**Proteome of mouse Eml4-Alk variant 3 lung tumor-derived cells under DMSO vehicle (rows 1–310 of 7459)**

These are cultured cells derived from mouse lung tumors driven by Eml4-Alk variant 3, one of the common forms of the EML4-ALK fusion found in human lung adenocarcinoma. The fusion gives a constantly active ALK tyrosine kinase that drives tumor growth and is the target of ALK inhibitors such as brigatinib. These cells received only the DMSO vehicle and serve as the untreated reference for brigatinib, the SRC inhibitor dasatinib, and their combination. Whole-cell lysates were measured.

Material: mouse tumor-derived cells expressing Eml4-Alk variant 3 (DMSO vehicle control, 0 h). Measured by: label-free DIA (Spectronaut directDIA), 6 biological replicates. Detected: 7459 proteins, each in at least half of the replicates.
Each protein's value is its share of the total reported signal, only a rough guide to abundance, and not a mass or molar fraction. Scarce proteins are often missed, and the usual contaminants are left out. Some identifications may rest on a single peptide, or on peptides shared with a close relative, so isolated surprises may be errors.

| rank | gene | protein | share (%) |
| --- | --- | --- | --- |
| 1 | Actg1 | Actin, cytoplasmic 2 | 3.3 |
| 2 | H2bc7/H2bc9/H2bc4 | Histone H2B type 1-F/J/L | 2.9 |
| 3 | H4c1 | Histone H4 | 2.2 |
| 4 | Eef1a1 | Elongation factor 1-alpha 1 | 2 |
| 5 | H2ac20/Hist2h2aa1 | Histone H2A type 2-C | 2 |
| 6 | Hsp90ab1 | Heat shock protein HSP 90-beta | 1.8 |
| 7 | Pkm | Pyruvate kinase PKM | 1.8 |
| 8 | H3c2 | Histone H3.2 | 1.7 |
| 9 | Hspa8 | Heat shock cognate 71 kDa protein | 1 |
| 10 | Tuba1a | Tubulin alpha-1A chain | 0.91 |
| 11 | Gapdh | Glyceraldehyde-3-phosphate dehydrogenase | 0.88 |
| 12 | Uba52 | Ubiquitin-ribosomal protein eL40 fusion protein | 0.85 |
| 13 | Ldha | L-lactate dehydrogenase A chain | 0.85 |
| 14 | Tubb4b | Tubulin beta-4B chain | 0.85 |
| 15 | H1-3 | Histone H1.3 | 0.79 |
| 16 | Ywhaz | 14-3-3 protein zeta/delta | 0.76 |
| 17 | Prdx1 | Peroxiredoxin-1 | 0.67 |
| 18 | Rpl6 | Large ribosomal subunit protein eL6 | 0.62 |
| 19 | S100a6 | Protein S100-A6 | 0.62 |
| 20 | Ran | GTP-binding nuclear protein Ran | 0.56 |
| 21 | Tubb5 | Tubulin beta-5 chain | 0.5 |
| 22 | Eno1 | Alpha-enolase | 0.48 |
| 23 | Vim | Vimentin | 0.47 |
| 24 | Eif4a2 | Eukaryotic initiation factor 4A-II | 0.38 |
| 25 | Ppia | Peptidyl-prolyl cis-trans isomerase A | 0.37 |
| 26 | Nme1 | Nucleoside diphosphate kinase A | 0.36 |
| 27 | Lgals1 | Galectin-1 | 0.35 |
| 28 | Ncl | Nucleolin | 0.35 |
| 29 | Eef2 | Elongation factor 2 | 0.35 |
| 30 | Pdia3 | Protein disulfide-isomerase A3 | 0.34 |
| 31 | Atp5f1a | ATP synthase F(1) complex subunit alpha, mitochondrial | 0.34 |
| 32 | Cfl1 | Cofilin-1 | 0.32 |
| 33 | Hsp90aa1 | Heat shock protein HSP 90-alpha | 0.31 |
| 34 | Rpl4 | Large ribosomal subunit protein uL4 | 0.3 |
| 35 | Slc25a5 | ADP/ATP translocase 2 | 0.3 |
| 36 | Ahnak | AHNAK nucleoprotein (desmoyokin) | 0.3 |
| 37 | Pgk1 | Phosphoglycerate kinase 1 | 0.3 |
| 38 | Hspe1 | 10 kDa heat shock protein, mitochondrial | 0.3 |
| 39 | H1-5 | Histone H1.5 | 0.3 |
| 40 | Aldoa | Fructose-bisphosphate aldolase A | 0.28 |
| 41 | Rpl14 | Large ribosomal subunit protein eL14 | 0.28 |
| 42 | Rpl27a | Large ribosomal subunit protein uL15 | 0.27 |
| 43 | Krt19 | Keratin, type I cytoskeletal 19 | 0.26 |
| 44 | Rps2 | Small ribosomal subunit protein uS5 | 0.26 |
| 45 | Anxa5 | Annexin A5 | 0.26 |
| 46 | Rack1 | Small ribosomal subunit protein RACK1 | 0.25 |
| 47 | Pfn1 | Profilin-1 | 0.25 |
| 48 | Rpl13a | Large ribosomal subunit protein uL13 | 0.25 |
| 49 | Calr | Calreticulin | 0.25 |
| 50 | Krt8 | Keratin, type II cytoskeletal 8 | 0.24 |
| 51 | Pabpc1 | Polyadenylate-binding protein 1 | 0.24 |
| 52 | Rdx | Radixin | 0.24 |
| 53 | Npm1 | Nucleophosmin | 0.24 |
| 54 | Rps13 | Small ribosomal subunit protein uS15 | 0.24 |
| 55 | Rplp2 | Large ribosomal subunit protein P2 | 0.24 |
| 56 | Anxa2 | Annexin A2 | 0.24 |
| 57 | Rpl13 | Large ribosomal subunit protein eL13 | 0.23 |
| 58 | Rpsa | Small ribosomal subunit protein uS2 | 0.23 |
| 59 | Hnrnpa2b1 | Heterogeneous nuclear ribonucleoproteins A2/B1 | 0.23 |
| 60 | Hsp90b1 | Endoplasmin | 0.23 |
| 61 | Set | Protein SET | 0.22 |
| 62 | Hspd1 | 60 kDa heat shock protein, mitochondrial | 0.22 |
| 63 | Rps25 | Small ribosomal subunit protein eS25 | 0.22 |
| 64 | Hnrnpk | Heterogeneous nuclear ribonucleoprotein K | 0.22 |
| 65 | Rpl7 | Large ribosomal subunit protein uL30 | 0.21 |
| 66 | H1-4 | Histone H1.4 | 0.21 |
| 67 | Rps18 | Small ribosomal subunit protein uS13 | 0.2 |
| 68 | Rps3 | Small ribosomal subunit protein uS3 | 0.2 |
| 69 | Tubb3 | Tubulin beta-3 chain | 0.2 |
| 70 | Rps3a | Small ribosomal subunit protein eS1 | 0.2 |
| 71 | Prdx6 | Peroxiredoxin-6 | 0.2 |
| 72 | Rpl7a | Large ribosomal subunit protein eL8 | 0.2 |
| 73 | Eftud2 | 116 kDa U5 small nuclear ribonucleoprotein component | 0.2 |
| 74 | S100a4 | Protein S100-A4 | 0.2 |
| 75 | Phgdh | D-3-phosphoglycerate dehydrogenase | 0.19 |
| 76 | Rpl22 | Large ribosomal subunit protein eL22 | 0.19 |
| 77 | Ahcy | Adenosylhomocysteinase | 0.19 |
| 78 | Hspa5 | Endoplasmic reticulum chaperone BiP | 0.19 |
| 79 | Prdx2 | Peroxiredoxin-2 | 0.18 |
| 80 | Rps16 | Small ribosomal subunit protein uS9 | 0.18 |
| 81 | Mdh2 | Malate dehydrogenase, mitochondrial | 0.18 |
| 82 | Flna | Filamin-A | 0.18 |
| 83 | Rpl15 | Large ribosomal subunit protein eL15 | 0.18 |
| 84 | Myh9 | Myosin-9 | 0.18 |
| 85 | H1-1 | Histone H1.1 | 0.18 |
| 86 | Cct3 | T-complex protein 1 subunit gamma | 0.18 |
| 87 | Hnrnpa3 | Heterogeneous nuclear ribonucleoprotein A3 | 0.18 |
| 88 | Cct8 | T-complex protein 1 subunit theta | 0.18 |
| 89 | Rpl27 | Large ribosomal subunit protein eL27 | 0.17 |
| 90 | Rpl11 | Large ribosomal subunit protein uL5 | 0.17 |
| 91 | Rps9 | Small ribosomal subunit protein uS4 | 0.17 |
| 92 | Hnrnpu | Heterogeneous nuclear ribonucleoprotein U | 0.17 |
| 93 | Rpl10a | Ribosomal protein | 0.17 |
| 94 | Eif5a | Eukaryotic translation initiation factor 5A-1 | 0.17 |
| 95 | Tcp1 | T-complex protein 1 subunit alpha | 0.17 |
| 96 | Eif4a1 | Eukaryotic initiation factor 4A-I | 0.16 |
| 97 | Anxa3 | Annexin A3 | 0.16 |
| 98 | Rpl8 | Large ribosomal subunit protein uL2 | 0.16 |
| 99 | Sod1 | Superoxide dismutase [Cu-Zn] | 0.16 |
| 100 | Eef1b | Elongation factor 1-beta | 0.16 |
| 101 | Pcbp2 | Poly(rC)-binding protein 2 | 0.15 |
| 102 | Myl6 | Myosin light polypeptide 6 | 0.15 |
| 103 | Rps7 | Small ribosomal subunit protein eS7 | 0.15 |
| 104 | Rplp1 | Large ribosomal subunit protein P1 | 0.15 |
| 105 | Rps15a | Small ribosomal subunit protein uS8 | 0.15 |
| 106 | Lmna | Prelamin-A/C | 0.15 |
| 107 | Aldh2 | Aldehyde dehydrogenase, mitochondrial | 0.15 |
| 108 | Atic | Bifunctional purine biosynthesis protein ATIC | 0.15 |
| 109 | H2az1/H2az2 | Histone H2A.Z | 0.15 |
| 110 | Rps4x | Small ribosomal subunit protein eS4 | 0.15 |
| 111 | Mif | Macrophage migration inhibitory factor | 0.15 |
| 112 | Rpl12 | Large ribosomal subunit protein uL11 | 0.14 |
| 113 | Tkt | Transketolase | 0.14 |
| 114 | Clic1 | Chloride intracellular channel protein 1 | 0.14 |
| 115 | Cct6a | T-complex protein 1 subunit zeta | 0.14 |
| 116 | Rpl17 | Large ribosomal subunit protein uL22 | 0.14 |
| 117 | Calm1/Calm2/Calm3 | Calmodulin-1 | 0.14 |
| 118 | Rps21 | Small ribosomal subunit protein eS21 | 0.14 |
| 119 | Pgam1 | Phosphoglycerate mutase 1 | 0.14 |
| 120 | Actb | Actin, cytoplasmic 1 | 0.14 |
| 121 | Atp5f1b | ATP synthase F(1) complex catalytic subunit beta, mitochondrial | 0.14 |
| 122 | Hspa9 | Stress-70 protein, mitochondrial | 0.14 |
| 123 | Ptma | Prothymosin alpha | 0.13 |
| 124 | Vcp | Transitional endoplasmic reticulum ATPase | 0.13 |
| 125 | Krt18 | Keratin, type I cytoskeletal 18 | 0.13 |
| 126 | Srsf3 | Serine/arginine-rich splicing factor 3 | 0.13 |
| 127 | Cs | Citrate synthase, mitochondrial | 0.13 |
| 128 | Psat1 | Phosphoserine aminotransferase | 0.13 |
| 129 | Rpl31 | Large ribosomal subunit protein eL31 | 0.13 |
| 130 | Rtn4 | Reticulon-4 | 0.13 |
| 131 | Nme2 | Nucleoside diphosphate kinase B | 0.13 |
| 132 | Rps14 | Small ribosomal subunit protein uS11 | 0.13 |
| 133 | Rpl26 | Large ribosomal subunit protein uL24 | 0.13 |
| 134 | Phb2 | Prohibitin-2 | 0.12 |
| 135 | Pebp1 | Phosphatidylethanolamine-binding protein 1 | 0.12 |
| 136 | Ywhae | 14-3-3 protein epsilon | 0.12 |
| 137 | Tpi1 | Triosephosphate isomerase | 0.12 |
| 138 | Rps23 | Small ribosomal subunit protein uS12 | 0.12 |
| 139 | Phb1 | Prohibitin 1 | 0.12 |
| 140 | Sde2 | Splicing regulator SDE2 | 0.12 |
| 141 | Rplp0 | Large ribosomal subunit protein uL10 | 0.12 |
| 142 | Rps19 | Small ribosomal subunit protein eS19 | 0.12 |
| 143 | Slc25a4 | ADP/ATP translocase 1 | 0.12 |
| 144 | Esd | S-formylglutathione hydrolase | 0.11 |
| 145 | Eef1g | Elongation factor 1-gamma | 0.11 |
| 146 | Anxa1 | Annexin A1 | 0.11 |
| 147 | Rpl23 | Large ribosomal subunit protein uL14 | 0.11 |
| 148 | Aprt | Adenine phosphoribosyltransferase | 0.11 |
| 149 | Rpl9 | Large ribosomal subunit protein uL6 | 0.11 |
| 150 | Rps26 | Small ribosomal subunit protein eS26 | 0.11 |
| 151 | Impdh2 | Inosine-5'-monophosphate dehydrogenase 2 | 0.11 |
| 152 | Rps12 | Small ribosomal subunit protein eS12 | 0.11 |
| 153 | Uba1 | Ubiquitin-like modifier-activating enzyme 1 | 0.11 |
| 154 | Eno3 | Beta-enolase | 0.11 |
| 155 | Rpl36 | Large ribosomal subunit protein eL36 | 0.11 |
| 156 | Txn | Thioredoxin | 0.11 |
| 157 | Akr1b1 | Aldo-keto reductase family 1 member B1 | 0.11 |
| 158 | Fau | Ubiquitin-like FUBI-ribosomal protein eS30 fusion protein | 0.11 |
| 159 | Ranbp1 | Ran-specific GTPase-activating protein | 0.11 |
| 160 | Akr1b8 | Aldose reductase-related protein 2 | 0.1 |
| 161 | Tpm3 | Tropomyosin alpha-3 chain | 0.1 |
| 162 | Cltc | Clathrin heavy chain 1 | 0.1 |
| 163 | Hnrnpa1 | Heterogeneous nuclear ribonucleoprotein A1 | 0.1 |
| 164 | Rps11 | Small ribosomal subunit protein uS17 | 0.1 |
| 165 | Rpl5 | Large ribosomal subunit protein uL18 | 0.1 |
| 166 | Rpl3 | Large ribosomal subunit protein uL3 | 0.1 |
| 167 | Arhgdia | Rho GDP-dissociation inhibitor 1 | 0.1 |
| 168 | Dstn | Destrin | 0.1 |
| 169 | Hnrnpm | Heterogeneous nuclear ribonucleoprotein M | 0.1 |
| 170 | Rps20 | Small ribosomal subunit protein uS10 | 0.098 |
| 171 | Ddx5 | Probable ATP-dependent RNA helicase DDX5 | 0.098 |
| 172 | P4hb | Protein disulfide-isomerase | 0.097 |
| 173 | Flnb | Filamin-B | 0.096 |
| 174 | Msn | Moesin | 0.095 |
| 175 | Ywhab | 14-3-3 protein beta/alpha | 0.094 |
| 176 | Kif4 | Chromosome-associated kinesin KIF4 | 0.094 |
| 177 | Anxa6 | Annexin A6 | 0.094 |
| 178 | Rps8 | Small ribosomal subunit protein eS8 | 0.093 |
| 179 | Cct4 | T-complex protein 1 subunit delta | 0.091 |
| 180 | Hspa4 | Heat shock 70 kDa protein 4 | 0.091 |
| 181 | Mdh1 | Malate dehydrogenase, cytoplasmic | 0.09 |
| 182 | Cct7 | T-complex protein 1 subunit eta | 0.09 |
| 183 | Ptbp1 | Polypyrimidine tract-binding protein 1 | 0.09 |
| 184 | Eef1d | Elongation factor 1-delta | 0.09 |
| 185 | Lrrc59 | Leucine-rich repeat-containing protein 59 | 0.089 |
| 186 | Pdia6 | Protein disulfide-isomerase A6 | 0.089 |
| 187 | G3bp1 | Ras GTPase-activating protein-binding protein 1 | 0.089 |
| 188 | Syncrip | Heterogeneous nuclear ribonucleoprotein Q | 0.087 |
| 189 | Shmt2 | Serine hydroxymethyltransferase, mitochondrial | 0.087 |
| 190 | Ccdc50 | Coiled-coil domain-containing protein 50 | 0.086 |
| 191 | Ube2n | Ubiquitin-conjugating enzyme E2 N | 0.086 |
| 192 | Slc25a3 | Solute carrier family 25 member 3 | 0.086 |
| 193 | Rpl30 | Large ribosomal subunit protein eL30 | 0.086 |
| 194 | Rps17 | Small ribosomal subunit protein eS17 | 0.086 |
| 195 | Hint1 | Adenosine 5'-monophosphoramidase HINT1 | 0.085 |
| 196 | Pgd | 6-phosphogluconate dehydrogenase, decarboxylating | 0.084 |
| 197 | Ppid | Peptidyl-prolyl cis-trans isomerase D | 0.083 |
| 198 | Rpl35 | Large ribosomal subunit protein uL29 | 0.083 |
| 199 | Fscn1 | Fascin | 0.083 |
| 200 | Rbm3 | RNA-binding protein 3 | 0.082 |
| 201 | Tagln2 | Transgelin-2 | 0.082 |
| 202 | Rpl34 | Large ribosomal subunit protein eL34 | 0.082 |
| 203 | Rpl28 | Large ribosomal subunit protein eL28 | 0.08 |
| 204 | Mybbp1a | Myb-binding protein 1A | 0.08 |
| 205 | Has1 | Hyaluronan synthase 1 | 0.08 |
| 206 | Snrpd3 | Small nuclear ribonucleoprotein Sm D3 | 0.079 |
| 207 | Ddx39b | Spliceosome RNA helicase Ddx39b | 0.079 |
| 208 | Kpnb1 | Importin subunit beta-1 | 0.079 |
| 209 | Gstp1 | Glutathione S-transferase P 1 | 0.079 |
| 210 | Stip1 | Stress-induced-phosphoprotein 1 | 0.079 |
| 211 | Casp3 | Caspase-3 | 0.078 |
| 212 | Rps6 | Small ribosomal subunit protein eS6 | 0.078 |
| 213 | Acta2/Actg2 | Actin, aortic smooth muscle | 0.077 |
| 214 | Lgals3 | Galectin-3 | 0.076 |
| 215 | Adss2 | Adenylosuccinate synthetase isozyme 2 | 0.076 |
| 216 | Dut | Deoxyuridine 5'-triphosphate nucleotidohydrolase | 0.076 |
| 217 | Gm49804 | Predicted gene, 49804 | 0.075 |
| 218 | Rab11b | Ras-related protein Rab-11B | 0.073 |
| 219 | Canx | Calnexin | 0.073 |
| 220 | Gstm1 | Glutathione S-transferase Mu 1 | 0.073 |
| 221 | Hnrnpf | Heterogeneous nuclear ribonucleoprotein F | 0.072 |
| 222 | Srsf1 | Serine/arginine-rich splicing factor 1 | 0.072 |
| 223 | Rpl29 | Large ribosomal subunit protein eL29 | 0.071 |
| 224 | Plec | Plectin | 0.071 |
| 225 | Fkbp1a | Peptidyl-prolyl cis-trans isomerase FKBP1A | 0.07 |
| 226 | Naca | Nascent polypeptide-associated complex subunit alpha, muscle-specific form | 0.07 |
| 227 | Prdx4 | Peroxiredoxin-4 | 0.07 |
| 228 | Rpl23a | Large ribosomal subunit protein uL23 | 0.07 |
| 229 | Trim28 | Transcription intermediary factor 1-beta | 0.07 |
| 230 | Rps15 | Small ribosomal subunit protein uS19 | 0.069 |
| 231 | Rpl35a | Large ribosomal subunit protein eL33 | 0.069 |
| 232 | Got2 | Aspartate aminotransferase, mitochondrial | 0.068 |
| 233 | Psma1 | Proteasome subunit alpha type-1 | 0.068 |
| 234 | Mthfd1 | C-1-tetrahydrofolate synthase, cytoplasmic | 0.068 |
| 235 | Eif4b | Eukaryotic translation initiation factor 4B | 0.068 |
| 236 | Rpl38 | Large ribosomal subunit protein eL38 | 0.068 |
| 237 | Tpt1 | Translationally-controlled tumor protein | 0.067 |
| 238 | Anp32b | Acidic leucine-rich nuclear phosphoprotein 32 family member B | 0.067 |
| 239 | Psmb1 | Proteasome subunit beta type-1 | 0.067 |
| 240 | Rbbp7 | Histone-binding protein RBBP7 | 0.067 |
| 241 | Vars1 | Valine--tRNA ligase | 0.066 |
| 242 | Mtco2 | Cytochrome c oxidase subunit 2 | 0.066 |
| 243 | Rps27l | Small ribosomal subunit protein eS27-like | 0.066 |
| 244 | Rps28 | Small ribosomal subunit protein eS28 | 0.066 |
| 245 | Serpinb6 | Serpin B6 | 0.064 |
| 246 | Rpl36a | Large ribosomal subunit protein eL42 | 0.064 |
| 247 | H2ac4/H2ac6/H2ac7/… | Histone H2A type 1-B | 0.063 |
| 248 | Txnl1 | Thioredoxin-like protein 1 | 0.063 |
| 249 | Park7 | Parkinson disease protein 7 homolog | 0.063 |
| 250 | Rpl18a | Large ribosomal subunit protein eL20 | 0.063 |
| 251 | Cad | Multifunctional protein CAD | 0.063 |
| 252 | Hadh | Hydroxyacyl-coenzyme A dehydrogenase, mitochondrial | 0.062 |
| 253 | Rpl24 | Large ribosomal subunit protein eL24 | 0.061 |
| 254 | Mtap | S-methyl-5'-thioadenosine phosphorylase | 0.061 |
| 255 | St13 | Hsc70-interacting protein | 0.06 |
| 256 | Cap1 | Adenylyl cyclase-associated protein 1 | 0.06 |
| 257 | Srm | Spermidine synthase | 0.06 |
| 258 | Rpl21 | Large ribosomal subunit protein eL21 | 0.06 |
| 259 | Plp2 | Proteolipid protein 2 | 0.059 |
| 260 | Lap3 | Cytosol aminopeptidase | 0.059 |
| 261 | Eif6 | Eukaryotic translation initiation factor 6 | 0.059 |
| 262 | Gmps | GMP synthase [glutamine-hydrolyzing] | 0.059 |
| 263 | Cct2 | T-complex protein 1 subunit beta | 0.059 |
| 264 | Srsf4 | Serine/arginine-rich-splicing factor 4 | 0.058 |
| 265 | Hmgb1 | High mobility group protein B1 | 0.058 |
| 266 | Ruvbl2 | RuvB-like 2 | 0.058 |
| 267 | Gsr | Glutathione reductase, mitochondrial | 0.058 |
| 268 | Pls3 | Plastin-3 | 0.057 |
| 269 | Bsg | Basigin | 0.057 |
| 270 | Mocs3 | Adenylyltransferase and sulfurtransferase MOCS3 | 0.057 |
| 271 | Arf3 | ADP-ribosylation factor 3 | 0.057 |
| 272 | Psma7 | Proteasome subunit alpha type-7 | 0.057 |
| 273 | Cttn | Src substrate cortactin | 0.057 |
| 274 | Dtd2 | D-aminoacyl-tRNA deacylase 2 | 0.057 |
| 275 | Mapk3 | Mitogen-activated protein kinase 3 | 0.056 |
| 276 | Rac1 | Ras-related C3 botulinum toxin substrate 1 | 0.056 |
| 277 | Psmc2 | 26S proteasome regulatory subunit 7 | 0.056 |
| 278 | Psma2 | Proteasome subunit alpha type-2 | 0.056 |
| 279 | Atp2a2 | Sarcoplasmic/endoplasmic reticulum calcium ATPase 2 | 0.056 |
| 280 | Wdr1 | WD repeat-containing protein 1 | 0.056 |
| 281 | Paics | Bifunctional phosphoribosylaminoimidazole carboxylase/phosphoribosylaminoimidazole succinocarboxamide synthetase | 0.056 |
| 282 | Ybx1 | Y-box-binding protein 1 | 0.056 |
| 283 | Adrm1 | Proteasomal ubiquitin receptor ADRM1 | 0.056 |
| 284 | Atp1a1 | Sodium/potassium-transporting ATPase subunit alpha-1 | 0.056 |
| 285 | Hnrnpab | Heterogeneous nuclear ribonucleoprotein A/B | 0.055 |
| 286 | Pabpc4 | Polyadenylate-binding protein | 0.055 |
| 287 | Rpl18 | Large ribosomal subunit protein eL18 | 0.055 |
| 288 | Rps5 | Small ribosomal subunit protein uS7 | 0.055 |
| 289 | Ube2v2 | Ubiquitin-conjugating enzyme E2 variant 2 | 0.054 |
| 290 | Eif4h | Eukaryotic translation initiation factor 4H | 0.054 |
| 291 | Sfpq | Splicing factor, proline- and glutamine-rich | 0.054 |
| 292 | Septin2 | Septin-2 | 0.054 |
| 293 | Itgb1 | Integrin beta-1 | 0.053 |
| 294 | Tpm1 | Tropomyosin alpha-1 chain | 0.053 |
| 295 | Eif3h | Eukaryotic translation initiation factor 3 subunit H | 0.053 |
| 296 | Pafah1b2 | Platelet-activating factor acetylhydrolase IB subunit alpha2 | 0.052 |
| 297 | Lcp1 | Plastin-2 | 0.052 |
| 298 | Actn4 | Alpha-actinin-4 | 0.052 |
| 299 | Hsph1 | Heat shock protein 105 kDa | 0.052 |
| 300 | Prmt1 | Protein arginine N-methyltransferase 1 | 0.052 |
| 301 | Fasn | Fatty acid synthase | 0.052 |
| 302 | Ddx6 | Probable ATP-dependent RNA helicase DDX6 | 0.052 |
| 303 | S100a10 | Protein S100-A10 | 0.052 |
| 304 | Iqgap1 | Ras GTPase-activating-like protein IQGAP1 | 0.051 |
| 305 | Pcna | Proliferating cell nuclear antigen | 0.051 |
| 306 | Arpc4 | Actin-related protein 2/3 complex subunit 4 | 0.051 |
| 307 | Vcl | Vinculin | 0.051 |
| 308 | Snrpd2 | Small nuclear ribonucleoprotein Sm D2 | 0.051 |
| 309 | Ppp2r1a | Serine/threonine-protein phosphatase 2A 65 kDa regulatory subunit A alpha isoform | 0.051 |
| 310 | Eif2s3x | Eukaryotic translation initiation factor 2 subunit 3, X-linked | 0.051 |

Values are each protein's share of the total measured intensity, not absolute amounts. The most abundant proteins are the usual constituents of proliferating cells: cytoplasmic actin, tubulins, core and linker histones, translation factors, chaperones and ribosomal proteins. Glycolytic enzymes (pyruvate kinase, GAPDH, lactate dehydrogenase A, enolase, phosphoglycerate kinase, aldolase) rank high, in keeping with the glycolytic metabolism typical of cultured tumor cells. Keratins 8 and 19 point to an epithelial origin, while vimentin is also abundant.